sdhD – Succinate dehydrogenase hydrophobic membrane anchor subunit, Escherichia coli

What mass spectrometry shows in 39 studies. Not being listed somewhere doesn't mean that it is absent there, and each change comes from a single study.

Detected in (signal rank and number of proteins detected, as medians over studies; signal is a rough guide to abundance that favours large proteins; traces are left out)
* cultured cells  #560 of 1900 (31 studies, middle half 370 to 850)
* cultured cells (Escherichia coli with Piromyces finnis)  #850 of 1600 (1 study)
* cultured cells (Escherichia coli with Escherichia phage hildybeyeler)  #1000 of 2400 (1 study)
* biofilm  #1200 of 2100 (2 studies, 1100 to 1200)

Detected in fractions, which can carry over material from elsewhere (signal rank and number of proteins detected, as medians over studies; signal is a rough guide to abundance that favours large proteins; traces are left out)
* cultured cells, insoluble fraction  #270 of 1900 (1 study)

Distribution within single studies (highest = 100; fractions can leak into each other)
* fractions of cultured cells: membrane vesicles, gradient fraction 4 100, membrane vesicles, gradient fraction 5 97, membrane vesicles, gradient fraction 6 86, membrane vesicles, gradient fraction 3 83, down to membrane vesicles, gradient fraction 8 48

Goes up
* Escherichia coli MG1655 cells grown in LB | dnaKJ deletion vs wild type | 3.5x (n=2)
* Escherichia coli BW25113 cultures carrying the pMW118 vector | ssrA deletion vs wild type, both with pMW118 vector | 1.7x (n=3)
* Escherichia coli W3110 Δrha cells carrying a rhamnose-inducible expression vector, grown in LB | periplasmic hGH production (OmpA signal peptide) vs empty vector | 2.1x (n=3)
* uropathogenic Escherichia coli CFT073 cells grown in MOPS glucose minimal medium | aerobic vs anaerobic growth, wild type | 5.1x (n=3)
* Escherichia coli K-12 MG1655 cells grown in MOPS glucose minimal medium | aerobic vs anaerobic growth, wild type | 32x (n=3)
* Escherichia coli MG1655 cultures grown to mid-log phase | rpoB H526Y mutant vs wild type | 7.5x (n=3)
* engineered formatotrophic Escherichia coli K4 strains carrying the mevalonate pathway plasmid | evolved K4Me2 vs K4e parental strain, during mevalonate production | 2.2x (n=4)

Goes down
* Escherichia coli K-12 cells | editing-deficient IleRS vs wild-type IleRS, both with clpB deletion and norvaline added | 1.5x (n=4)
* Escherichia coli K-12 cells | norvaline added vs no addition, editing-deficient IleRS with clpB deletion | 1.6x (n=4)
* Escherichia coli K-12 MG1655 cells grown in MOPS glucose minimal medium | fur deletion vs wild type, aerobic growth | 97x (n=3)
* Escherichia coli ATCC 25922 grown to early stationary phase in Mueller-Hinton broth | nitroxoline-resistant mutant M1 vs wild type | 2.7x (n=4)
* Escherichia coli ATCC 25922 grown to early stationary phase in Mueller-Hinton broth | nitroxoline-resistant mutant M7 vs wild type | 1.6x (n=4)
* Escherichia coli BW25113 cells grown anaerobically in LB with nitrate | 2,2'-dipyridyl (iron chelation) vs no chelator, in tusA deletion | quantified only in ΔtusA (n=3)

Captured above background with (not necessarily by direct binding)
* anti-FLAG pull-downs of peptidisc-reconstituted membrane proteome from Escherichia coli K-12 cells | PpiD-SPA pull-down vs control pull-down | 3.4x (n=6)